**Wrnip1 (ATPase WRNIP1) in Mus musculus**

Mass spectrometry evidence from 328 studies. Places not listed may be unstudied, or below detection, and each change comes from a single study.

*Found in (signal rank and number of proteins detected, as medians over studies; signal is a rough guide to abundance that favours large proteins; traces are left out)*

MH22a cells  no. 960 of 6300 (1 study)
forebrain excitatory neurons  no. 860 of 4700 (1 study)
NSC-34 cells  no. 1300 of 6300 (1 study)
spermatocytes  no. 1500 of 7000 (1 study)
Th17 cells  no. 1400 of 6000 (1 study)
intestinal crypts  no. 1200 of 3800 (2 studies, 640 to 1700)
C2C12 cells  no. 1500 of 6100 (2 studies, 880 to 2200)
anterior presomitic mesoderm  no. 1700 of 7500 (1 study)
lymph node T cells  no. 1700 of 7000 (1 study)
somites  no. 1900 of 7500 (1 study)
spermatogonia  no. 1700 of 5900 (2 studies, 1500 to 1800)
CGR8 cells  no. 1800 of 6000 (1 study)
pluripotent stem cells  no. 1900 of 7000 (1 study)
mIMCD-3 cells  no. 1700 of 5100 (2 studies, 1600 to 1700)
posterior presomitic mesoderm  no. 2100 of 7400 (1 study)
LLC cells  no. 1900 of 5500 (1 study)
induced regulatory T cells  no. 1600 of 3800 (1 study)
hepatocytes  no. 2200 of 7100 (2 studies, 2100 to 2200)
Neuro-2a cells  no. 2100 of 6900 (3 studies, 2100 to 2600)
podocytes  no. 2300 of 7400 (1 study)
glomeruli  no. 2600 of 9700 (1 study)
colon epithelium (Mus musculus with Citrobacter rodentium)  no. 2100 of 6300 (1 study)
Hepa 1-6 cells  no. 2300 of 7800 (1 study)
dorsal root ganglion  no. 2500 of 8800 (2 studies, 1100 to 3900)
activated CD4+ T cells  no. 1900 of 4600 (2 studies, 1700 to 2000)
B cells  no. 2200 of 6000 (3 studies, 2000 to 3100)
kidney medullary cells  no. 1900 of 4200 (1 study)
cytotoxic T cells  no. 2400 of 6600 (5 studies, 1800 to 3500)
naive CD4+ T cells  no. 1900 of 4200 (2 studies, 1800 to 2000)
LM3 cells  no. 2200 of 5800 (1 study)
activated splenocytes  no. 2100 of 5000 (1 study)
Th2 cells  no. 2500 of 7200 (2 studies, 2400 to 2700)
neural retina  no. 2400 of 6200 (2 studies, 2200 to 2600)
neuroblastoma tumor  no. 2800 of 8200 (2 studies, 1700 to 3900)
MEF cells  no. 2200 of 5100 (1 study)
CLU177 cells  no. 2000 of 4100 (1 study)
CD8+ T cells  no. 2600 of 6700 (11 studies, middle half 2000 to 3000)
lung tumor  no. 2100 of 4400 (1 study)
inhibitory forebrain neurons  no. 2000 of 3800 (1 study)
activated B cells  no. 2800 of 7800 (2 studies, 2500 to 3200)
NIH-3T3 cells  no. 2700 of 6800 (2 studies, 2600 to 2700)
thymus  no. 2500 of 5800 (2 studies, 2400 to 2500)
T cells  no. 2500 of 6100 (3 studies, 2300 to 2600)
lung adenocarcinoma cells  no. 2400 of 5500 (1 study)
pancreatic cancer organoids  no. 2400 of 5100 (1 study)
CD4+ T cells  no. 2800 of 7100 (7 studies, 2400 to 3800)
embryonic fibroblasts  no. 2700 of 6500 (17 studies, middle half 2000 to 3200)
B16-F10 cells  no. 2800 of 7400 (1 study)
Pfa1 cells  no. 2100 of 4100 (1 study)
testis  no. 3100 of 8400 (3 studies, 2900 to 5200)
cortical neurons  no. 2600 of 5800 (6 studies, 1100 to 3500)
retina  no. 2300 of 4600 (8 studies, middle half 1900 to 2500)
neural stem cells  no. 2700 of 6200 (2 studies, 1000 to 4400)
fibroblasts  no. 2700 of 6400 (2 studies, 2600 to 2800)
E0771 cells  no. 2700 of 6000 (1 study)
dentate gyrus granule cell layer  no. 2100 of 3700 (1 study)
midbrain  no. 2500 of 5100 (1 study)
femur  no. 2800 of 6200 (1 study)
spleen B cells  no. 2700 of 5900 (2 studies, 2700 to 2800)
hematopoietic progenitor cells  no. 2900 of 6600 (1 study)
hepatoma cells  no. 3300 of 8600 (1 study)
glomerulus  no. 2800 of 6200 (4 studies, 2100 to 4500)
ML-1 cells  no. 3000 of 7000 (1 study)
embryo head  no. 3200 of 7400 (1 study)
C2C12 myotubes  no. 2700 of 5400 (2 studies, 2400 to 2900)
spleen T cells  no. 2100 of 3300 (1 study)
small cell lung cancer cells  no. 2800 of 5700 (1 study)
mesangial cells  no. 2200 of 3500 (1 study)
bone marrow pro/pre-B cells  no. 2400 of 4200 (1 study)
olfactory bulb  no. 2700 of 5200 (2 studies, 2100 to 3300)
cortical thymic epithelial cells  no. 2100 of 2900 (1 study)
spinal cord macrophages  no. 3500 of 8400 (1 study)
hippocampal neurons  no. 3300 of 7300 (2 studies, 2700 to 3800)
embryonic stem cells  no. 2800 of 5300 (19 studies, middle half 2400 to 3000)
cortical neurons (Mus musculus with West Nile virus)  no. 2700 of 4800 (1 study)
nucleus accumbens  no. 2800 of 5400 (1 study)
Ba/F3 cells  no. 2900 of 5700 (1 study)
gastruloids  no. 2800 of 5000 (1 study)
striatum  no. 3300 of 7200 (4 studies, 2600 to 4000)
MII oocytes  no. 2800 of 5200 (2 studies)
liver  no. 3000 of 5700 (44 studies, middle half 2500 to 3500)
BV-2 cells  no. 3100 of 6200 (3 studies, 2400 to 4900)
kidney glomerulus  no. 3700 of 8800 (1 study)
cerebellum  no. 3300 of 6700 (4 studies, 1800 to 3900)
thalamus  no. 3800 of 8800 (1 study)
spleen  no. 3600 of 8200 (6 studies, 2300 to 5300)
hippocampus  no. 3000 of 5600 (14 studies, middle half 2400 to 3600)
primary neurons  no. 3900 of 9200 (1 study)
spinal cord  no. 3300 of 6900 (1 study)
pancreatic islets  no. 3400 of 7200 (4 studies, 2800 to 4500)
blood progenitor cells  no. 3700 of 8300 (1 study)
Paneth cells (Mus musculus with Salmonella enterica)  no. 2800 of 4600 (1 study)
kidney  no. 3400 of 6800 (5 studies, 2800 to 4700)
cortical astrocytes  no. 3300 of 6500 (1 study)
brain  no. 3400 of 6700 (17 studies, middle half 3200 to 3800)
GT1-7 cells  no. 2700 of 4200 (1 study)
immortalized macrophages  no. 2900 of 4900 (1 study)
marginal zone B cells  no. 2900 of 4900 (1 study)
full-grown oocytes  no. 2700 of 4200 (1 study)
splenic marginal zone B cells  no. 2900 of 4900 (1 study)
preMegE bone marrow progenitors  no. 2700 of 4200 (1 study)
cerebral cortex  no. 3500 of 6900 (6 studies, 2800 to 4200)
Paneth cells  no. 2800 of 4600 (1 study)
ovary  no. 3500 of 6900 (2 studies, 3100 to 4000)
mast cells  no. 3400 of 6600 (1 study)
MutuDC cells  no. 3400 of 6400 (1 study)
pelvis  no. 3300 of 6100 (1 study)
muscle stem cells  no. 3300 of 5900 (2 studies, 2600 to 3900)
blood myeloid cells  no. 3400 of 6000 (1 study)
prefrontal cortex  no. 3400 of 6200 (3 studies, 3200 to 3900)
immortalized bone marrow-derived macrophages  no. 3300 of 5700 (2 studies, 2500 to 4200)
forebrain  no. 3900 of 7600 (1 study)
thoracic aorta  no. 4000 of 7900 (1 study)
bone marrow inflammatory monocytes  no. 3700 of 6700 (1 study)
tenocytes  no. 3600 of 6200 (1 study)
lung fibroblasts  no. 3800 of 7100 (1 study)
neocortex  no. 3300 of 5100 (1 study)
colon epithelial cells  no. 3800 of 6800 (3 studies, 1300 to 4000)
hypothalamus  no. 3900 of 7100 (3 studies, 3700 to 3900)
γδT17 cells  no. 3600 of 6100 (1 study)
N9 microglia  no. 3700 of 6300 (1 study)
forearm bone  no. 3700 of 6400 (1 study)
liver-recruited macrophages  no. 3200 of 4600 (1 study)
round spermatids  no. 4000 of 7000 (1 study)
mini-oocytes  no. 3700 of 6000 (1 study)
intestinal organoids  no. 3500 of 5300 (2 studies, 3100 to 3900)
ileum  no. 3800 of 6100 (1 study)
microglia  no. 4200 of 7400 (3 studies, 2900 to 6100)
distal colon  no. 3700 of 6000 (1 study)
brain endothelial cells  no. 4100 of 7200 (1 study)
heart left ventricle  no. 3500 of 5100 (1 study)
RAW264.7 cells  no. 3900 of 6200 (1 study)
spinal cord stem cell cultures  no. 4400 of 7700 (1 study)
pancreatic epithelial cells  no. 3700 of 5400 (1 study)
astrocytes  no. 4200 of 6800 (2 studies, 3400 to 5100)
cardiac outflow tract  no. 4100 of 6200 (1 study)
intestine  no. 4200 of 6200 (2 studies, 3100 to 5300)
proximal colon  no. 4100 of 5900 (1 study)
intestinal epithelial cells  no. 4600 of 7300 (1 study)
lung  no. 4900 of 7900 (5 studies, 3600 to 5500)
pancreas  no. 4900 of 7900 (1 study)
bone marrow  no. 4800 of 7600 (2 studies, 4200 to 5400)
stomach  no. 5000 of 8000 (2 studies, 4900 to 5000)
IMG microglial cells  no. 5100 of 8300 (1 study)
colon  no. 5300 of 8800 (3 studies, 3200 to 6100)
large intestine  no. 4900 of 7300 (1 study)
pancreatic cancer cells  no. 5000 of 7100 (1 study)
bone marrow-derived macrophages  no. 5400 of 7800 (1 study)
MIN6 cells  no. 5600 of 8300 (1 study)

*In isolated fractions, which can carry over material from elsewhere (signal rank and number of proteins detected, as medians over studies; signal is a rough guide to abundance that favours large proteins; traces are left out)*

B16-F10 cells, protein aggregates  no. 110 of 1400 (1 study)
liver, pericentric heterochromatin  no. 220 of 2100 (1 study)
C2C12 cells, nucleus  no. 490 of 5800 (1 study)
brain, pericentric heterochromatin  no. 350 of 2800 (1 study)
liver, nucleus  no. 440 of 2800 (1 study)
brain, nucleus  no. 490 of 3100 (1 study)
embryonic stem cells, chromatin  no. 1100 of 5700 (2 studies, 970 to 1300)
early differentiated embryonic stem cells, chromatin  no. 1200 of 4200 (1 study)
pluripotent stem cells, chromatin  no. 1400 of 5600 (1 study)
bone marrow, cytoplasm  no. 2200 of 7300 (1 study)

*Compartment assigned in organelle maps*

nucleus  liver

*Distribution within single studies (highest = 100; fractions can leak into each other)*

late 1-cell embryo 100, MII oocytes 76, late 2-cell embryo 46, blastocyst 44, down to morula 24

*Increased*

B cells purified from lymph nodes of adult C57BL/6 mice | anti-IgM + anti-CD40 (40 h) vs naive | 1.6× (n=3)
B cells purified from lymph nodes of adult C57BL/6 mice | anti-IgM + anti-CD40 + IL-4 (40 h) vs naive | 1.7× (n=3)
B cells purified from lymph nodes of adult C57BL/6 mice | anti-IgM + IL-4 (40 h) vs naive | 1.7× (n=3)
sorted CD45-intermediate B220-intermediate IgM-negative pro- and pre-B cell precursors from bone marrow of mice | leukemia with homozygous mutant IL7R vs control pro/pre-B cells | 1.8× (n=3)
mouse embryonic fibroblasts and early iPSC colonies during reprogramming with Yamanaka factors | day 3 vs day 0 of reprogramming, wild-type | 1.6× (n=3)
mouse embryonic fibroblasts and early iPSC colonies during reprogramming with Yamanaka factors | day 3 vs day 0 of reprogramming, CYLD-deficient | 1.7× (n=3)
mouse embryonic stem cells (E14TG2a) differentiated towards epiblast-like cells | 72 h of epiblast-like cell induction vs untreated | 1.5× (n=4)
immortalized mouse macrophages (wild type) | LPS (6 h) vs untreated | 1.6× (n=3)
immortalized mouse macrophages (wild type) | LPS (24 h) vs untreated | 1.7× (n=3)
cultured NG2-positive pericytes from mouse skin | siRNA knockdown vs negative control siRNA | 1.7× (n=3)
primary hepatocytes isolated from liver of adult male C57BL/6NTac mice and 2D-cultured vs liver of adult male C57BL/6NTac mice | 24 h 2D culture of primary hepatocytes vs whole liver | 2.6× (n=8)
sorted male germ cells from mouse testis | round spermatids vs late diplotene spermatocytes | 2.5× (n=3)

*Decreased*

splenic follicular B cells from mice, sorted and activated in culture with anti-IgM and IL-4 for 24 h | Myc knockout vs control | 1.5× (n=3)
primary B cells from mouse lymph nodes, activated in culture | rapamycin vs no rapamycin, both with anti-IgM + anti-CD40 + IL-4 | 1.6× (n=3)
B cells purified from lymph nodes of adult C57BL/6 mice | anti-CD40 (40 h) vs naive | 1.6× (n=3)
cytoplasmic fraction of bone marrow cells from INR leukemic mice co-cultured with bone marrow endothelial cells | Compound 27 Elovl1 inhibitor (5 days) vs vehicle | 1.7× (n=3)
ZFP143-FKBP knock-in E14 mouse embryonic stem cells | dTAG-V1 (24 h) vs DMSO | 1.8× (n=4)
mouse Hepa1-6 hepatoma cells | 6-AN/Cys@ZIF-8 (24 h) vs untreated | 1.9× (n=4)
kidney of C57BL/6J mice | 4 weeks vs 1 week of age | 1.7× (n=10)
mouse oocytes and preimplantation embryos | late 2-cell embryo vs late 1-cell embryo | 2.1× (n=3)
livers of adult female mice after 24 h fasting | hepatocyte Tsc1 knockout with RagA GTP vs wild type | 1.5× (n=4)
liver of mice | liver-specific Lonp1 knockout vs wild type | 1.8× (n=3)
quiescent primary lung fibroblasts from mice, grown to confluence in culture | 32 °C vs 37 °C, both in 350 mOsm/l medium | 1.3× (n=2)
cultured primary mouse mast cells | IL-4 vs untreated | 1.6× (n=4)
cultured primary mouse mast cells | IgE and IL-4 vs untreated | 1.9× (n=4)
cultured primary mouse mast cells | IL-4 and IL-33 vs untreated | 1.8× (n=4)
cultured primary mouse mast cells | IgE, IL-4 and IL-33 vs untreated | 2.5× (n=4)
mouse embryonic fibroblast (MEF) cells | osmotic stress (sucrose 450 mosm/L, 24 h) vs control medium, both Bpgm knockdown | 2× (n=5)
oocyte-like cells (mini-oocytes) induced in culture from mouse embryonic stem cells vs fully grown oocytes collected from ovaries of mice | 4F mini-oocytes (day 21) vs in vivo fully grown oocytes | 1.7× (n=3)
oocytes isolated from mouse ovaries | postnatal day 5 vs day 2 | 4.2× (n=6)
pancreatic islets of female mice | beta-cell Vps41 knockout vs floxed control | 2.1× (n=3)
sorted male germ cells from mouse testis | early diplotene vs late pachytene spermatocytes | 2× (n=3)
subcutaneous white adipose tissue of male C57BL/6J mice | cold (5 °C) vs thermoneutral (30 °C), 3 weeks | 1.5× (n=5)

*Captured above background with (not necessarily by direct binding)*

alpha-TC1.6 mouse pancreatic alpha cells | SMNDC1 pull-down vs control pull-down | quantified only in SMNDC1 IP (n=2)
Strep-Tactin pull-downs from LPS-expanded primary splenic B cells of mice | hCD40-OST pull-down vs wild-type untagged control, both stimulated with anti-CD40 antibody for 30 s | 8.1× (n=3)
BioID streptavidin pull-downs from cultured mouse cortical neurons | MECP2 BioID pull-down vs luciferase BioID control | 2.7× (n=3)
anti-FLAG pull-downs from Eif4a2-knockout mouse embryonic stem cells | FLAG-Eif4a2 PTC pull-down vs empty FLAG vector | quantified only in Eif4a2 PTC (n=3)
streptavidin pull-downs from mouse gastruloids expressing a p300 proximity-labelling fusion | biotin-labelled p300 proximity pull-down vs no-biotin control | 2.2× (n=3)
streptavidin pull-downs from plantar paw skin of adult mice fed biotin water | Advillin-Cre TurboID vs Cre-negative control, both given biotin water | 2.3× (n=9)

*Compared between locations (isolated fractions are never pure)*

Mus musculus | brain capillary fraction vs whole brain lysate | 1.6× higher (n=4)
Mus musculus | dentate gyrus granule cells vs CA pyramidal cells | 2.1× higher (n=2)
Mus musculus | kidney vs brain | 1.6× lower (n=2)
Mus musculus nuclear extract | kidney vs liver, ZT4 | 6.6× lower (n=3)
Mus musculus nuclear extract | kidney vs liver, ZT7 | 5.8× lower (n=3)
Mus musculus nuclear extract | lung vs liver, ZT7 | 5× lower (n=3)
Mus musculus | mesangial cells vs endothelial cells | 2.1× higher (n=5)
mouse neural stem cells | nucleus vs cytosol | 1.6× lower (n=4)
Mus musculus | outer nuclear layer vs photoreceptor segments, in control mice | 2.4× higher (n=6)

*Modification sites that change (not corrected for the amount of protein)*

S151 phosphorylation (Q91XU0): mouse Ba/F3 pro-B cells expressing JAK2 | EPO vs untreated, wild-type JAK2 | 2.1× lower (n=4)
S153 phosphorylation (Q91XU0): mouse NMuMG mammary epithelial cells stably expressing the indicated construct | Fgfr2 lacking exon 18 overexpression vs GFP | 1.5× lower (n=4)
S465 phosphorylation (Q91XU0): isolated pancreatic islets of mice | norepinephrine (30 min) vs untreated | 1.9× higher (n=3)
S65 phosphorylation (Q91XU0): mouse embryonic stem cells (E14TG2a) differentiated towards epiblast-like cells | 72 h of epiblast-like cell induction vs untreated | 1.9× higher (n=4)
S65 phosphorylation (Q91XU0): mouse NMuMG mammary epithelial cells stably expressing the indicated construct | Fgfr2 lacking exon 18 overexpression vs GFP | 1.5× lower (n=4)
S75 phosphorylation (Q91XU0): 3T3-L1 adipocytes differentiated in culture from fibroblasts | insulin stimulation vs no insulin, both untreated | 2.9× higher (n=4)
S75 phosphorylation (Q91XU0): mouse 3T3-L1 adipocytes differentiated in culture | insulin (100 nM, 10 min) vs no insulin, in control cells | 3.1× higher (n=6)
S75 phosphorylation (Q91XU0): mouse 3T3-L1 adipocytes differentiated in culture | insulin (100 nM, 10 min) vs no insulin, in dexamethasone-treated cells | quantified only in dex insulin (n=4)
S75 phosphorylation (Q91XU0): mouse Ba/F3 pro-B cells expressing JAK2 | EPO vs untreated, wild-type JAK2 | 1.8× higher (n=4)
S75 phosphorylation (Q91XU0): mouse Ba/F3 pro-B cells expressing JAK2 | ruxolitinib and EPO vs EPO alone, wild-type JAK2 | 2.1× lower (n=4)
S75 phosphorylation (Q91XU0): mouse Ba/F3 cells expressing FLT3-ITD with the insertion in the juxtamembrane domain | quizartinib (24 h) vs untreated | 3.1× lower (n=4)
S75 phosphorylation (Q91XU0): ULK1/ULK2 double knockout mouse embryonic fibroblasts | HBSS starvation (1 h) vs fed DMEM, in ULK1-re-expressing cells | 4× lower (n=5)
S75 phosphorylation (Q91XU0): quiescent primary lung fibroblasts from mice, grown to confluence in culture | 32 °C vs 37 °C, both in 350 mOsm/l medium | 1.8× lower (n=2)
S77 phosphorylation (Q91XU0): 3T3-L1 adipocytes differentiated in culture from fibroblasts | BCNU and auranofin (2 h) vs untreated, both without insulin | 3× higher (n=4)
S77 phosphorylation (Q91XU0): 3T3-L1 adipocytes differentiated in culture from fibroblasts | insulin stimulation vs no insulin, both untreated | 2.1× higher (n=4)
S77 phosphorylation (Q91XU0): mouse Ba/F3 pro-B cells expressing JAK2 | ruxolitinib and EPO vs EPO alone, wild-type JAK2 | 22× lower (n=4)
S77 phosphorylation (Q91XU0): mouse Ba/F3 pro-B cells expressing JAK2 V617F | Ybx1 shRNA knockdown vs non-targeting shRNA | 1.6× lower (n=4)
S91 phosphorylation (Q91XU0): mouse 3T3-L1 adipocytes differentiated in culture | insulin (100 nM, 10 min) vs no insulin, in MPQ-treated cells | 1.8× lower (n=4)
S91 and/or S92 phosphorylation (Q91XU0): Erk1-knockout, Erk2-null mouse embryonic stem cells expressing analogue-sensitive Erk2 Q103A and inducible cRAF-ErT2 | 4OHT induction of cRAF-ErT2 (2 h) vs non-induced, both with DMSO | 1.9× lower (n=3)
S92 phosphorylation (Q91XU0): mouse 3T3-L1 adipocytes differentiated in culture | insulin (100 nM, 10 min) vs no insulin, in MPQ-treated cells | 1.8× lower (n=4)
T116 phosphorylation (Q91XU0): mouse embryonic stem cells grown in SILAC medium | etoposide (0.5 µM, 4 h) vs untreated | 1.6× higher (n=2)
T116 phosphorylation (Q91XU0): liver of mice | long-acting glucagon analogue vs vehicle, chow diet | 2× lower (n=4)
T116 phosphorylation (Q91XU0): mouse NIH3T3 cell clones stably expressing human Erk1 | BVD-523 vs no inhibitor, Erk1 R84S, day 3 | 1.8× lower (n=3)
T85 phosphorylation (Q91XU0): quiescent primary lung fibroblasts from mice, grown to confluence in culture | 450 mOsm/l medium vs 350 mOsm/l control, both at 37 °C | 1.6× lower (n=2)